## Small molecules in mouse CD8 CAR-T cells by positive-mode LC-MS

Mouse CD8 T cells from lymph nodes and spleen were activated with anti-CD3 and anti-CD28 antibodies and turned into chimeric antigen receptor (CAR) T cells directed against B-cell leukemia. Metabolites were extracted from the in vitro cultured wild-type cells. They were analysed by reversed-phase liquid chromatography–mass spectrometry in positive ion mode, which favours amino acids, amines and acylcarnitines.

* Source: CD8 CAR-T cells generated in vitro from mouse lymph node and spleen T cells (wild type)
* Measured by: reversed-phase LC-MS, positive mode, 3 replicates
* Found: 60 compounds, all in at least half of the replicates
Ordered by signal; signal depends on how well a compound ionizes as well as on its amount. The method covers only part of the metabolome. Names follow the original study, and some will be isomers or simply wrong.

Choline; Leucine or Isoleucine; Glutamic acid; Aspartic acid; Tyrosine; Phenylalanine; Taurine; Valine; 5-Oxoproline; Glutamine; Arginine; Creatine; Tryptophan; Proline; Serine; Alanine; Sphingosine; Threonine.
Methionine; Lysine; Carnitine; Asparagine; Cytosine; Histidine; Ornithine; Citrulline; Hypoxanthine; Adenosine; Hypotaurine; Acetylcholine; Indole-3-acetic acid; CAR 12:1; CMP; Cytidine; Glutathione disulfide; Creatinine.
Cysteinylglycine; Xanthine; NAD+; Spermidine; Uracil; GMP; CAR 3:0; CAR 5:0; S1P; CAR 14:1; CAR 14:0; Nicotinamide; Cystine; Guanidoacetic acid; Thymine; Pyridoxal; gamma-Glutamylcysteine; CAR 4:0.
5,10-Methenyltetrahydrofolic acid; Kynurenine; Cysteine; CAR 6:0; CAR 4:0;OH; CAR 5:0;OH.

Amino acids dominate, led by leucine/isoleucine, glutamate and aspartate. Choline, taurine and creatine are also prominent. Short- and long-chain acylcarnitines appear only at low levels.